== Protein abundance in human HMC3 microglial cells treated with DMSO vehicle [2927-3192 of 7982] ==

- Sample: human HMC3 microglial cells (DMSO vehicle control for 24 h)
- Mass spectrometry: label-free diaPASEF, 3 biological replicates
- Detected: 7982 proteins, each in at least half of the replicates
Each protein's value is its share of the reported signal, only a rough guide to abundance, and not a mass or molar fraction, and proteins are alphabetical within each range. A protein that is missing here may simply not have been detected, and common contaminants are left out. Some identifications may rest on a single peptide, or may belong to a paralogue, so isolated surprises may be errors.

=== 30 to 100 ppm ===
- AAR2
- ABI1
- ACOT1
- ACOT13
- AGRN
- AKR1A1
- ANAPC7
- AP1S1
- AP2S1
- AP3S1
- APEH
- ARFIP1
- ARHGEF2
- ARID4A
- ARL6IP4
- ARPC1B
- ASAH1
- ATG3
- BAG3
- BCKDHA
- BCL2L12
- BCL2L13
- BPTF
- BUD23
- C15orf40
- C1D
- C1orf122
- C2CD5
- CADM4
- CALCOCO2
- CC2D1A
- CCDC59
- CCDC9
- CCDC90B
- CD274
- CDK5RAP1
- CDKN2AIPNL
- CEP128
- CGGBP1
- CHCHD1
- CHD2
- CKAP2L
- CLASP1
- CLASP2/CLASP1
- CMC2
- CNOT3
- CRIM1
- CSNK2A2
- CUL4A/CUL4B
- CWC22
- CWC25
- CWC27
- DAXX
- DCTD
- DCTN3
- DDX41
- DDX49
- DHRS7
- DHX29
- DICER1
- DIMT1
- DLGAP5
- DNMT1
- DUSP12
- ECHDC1
- EGLN1
- EHMT1
- EIF2S3B
- EIF3L
- EIF4G3/EIF4G1
- ELAC2
- EMC10
- EMC6
- EML5
- EPHX1
- ERAP1
- ERCC2
- ERCC3
- F3
- FAM169A
- FAM171A2/FAM171A1
- FAM177A1
- FASTKD5
- FBLL1/FBL
- FBN1/FBN2
- FKBP15
- FLYWCH1/FLYWCH2
- FNDC3A
- FZD2
- GAA
- GBE1
- GEMIN2
- GGT7
- GID8
- GJA1
- GLA
- GLOD4
- GNPTG
- GOLM2
- GOLPH3L
- GPS1
- GSPT1/GSPT2
- GTF3C3
- GTF3C5
- HACD3
- HIP1
- IMP4
- ITGA11
- ITSN1/ITSN2
- IVD
- JUND
- KIF13B
- KMT2A
- LAMB2
- LGALS8
- LRIF1
- LRRC57
- LRRC8E
- LYAR
- LYN
- MAD1L1
- MAP2K2/MAP2K1
- MAP4K4
- MARF1
- MAZ/VEZF1/PATZ1
- MCRIP1
- MED1
- MEN1
- MEPCE
- METTL15
- MKRN2
- MLLT1
- MPDZ
- MRM1
- MRPL24
- MRPL28
- MRPL3
- MRPS21
- MTFP1
- MTFR1L
- MVB12A
- MYH7B/MYH1/MYH9/…
- NAA15
- NADK2
- NAMPT
- NARS2
- NAXE
- NCAPH
- NCAPH2
- NCKAP1
- NDUFA6
- NDUFA7
- NELFCD
- NFIB
- NHLRC2
- NIPBL
- NKTR
- NOC4L
- NOL8
- NUMB
- NVL
- ODR4
- OGFR
- OSBP
- OSTF1
- PALS1
- PBK
- PEX3
- PGLS
- PHAX
- PHF2/PHF8
- PIP5K1A
- PIP5K1C/PIP5K1A
- PKMYT1
- PKP3
- PLPBP
- PNO1
- PNPO
- POLE3
- POMK
- PPA2
- PPIC
- PPP3CB/PPP3CA
- PRKAA1
- PRP4K
- PSMB7
- PTPRM
- PUM1/PUM2
- PUS1
- PYGB
- RAB27A
- RBBP6
- RBM15B/RBM15
- REXO4
- RFT1
- RGS19
- RPAP3
- RPL26L1
- RRM2
- SAAL1
- SAE1
- SAP130
- SAR1B
- SCAF8
- SDAD1
- SH3BP4
- SIRPA
- SIRPB1/SIRPA
- SLAIN2
- SLC38A10
- SLC7A6
- SMARCD3/SMARCD1
- SMC1B
- SRC
- SRFBP1
- SRP19
- SS18
- STAT1
- SUDS3
- SUGT1
- SUPT5H
- TADA1
- TAF9/TAF9B
- TASOR2
- TBC1D10A
- TCEAL3
- TCFL5
- TENM2
- TGFBR1
- THOC7
- THYN1
- TLN2
- TMEM179B
- TMEM256
- TMEM40
- TMEM9B/TMEM9
- TNFRSF10D
- TP53I3
- TPST1
- TRIP12
- TRPT1
- TUBB2B
- TXNIP
- UBASH3B
- UBE2S
- UBIAD1
- UBL4A
- USP36
- VIRMA
- VMA12
- VMA21
- VMA22
- VMP1
- WASF2
- WRNIP1
- XPO5
- YIF1A
- YIPF3
- ZC3H7B
- ZDHHC5
- ZEB2
- ZFHX4
- ZGPAT
- ZNF292
- ZNF579
- ZNF593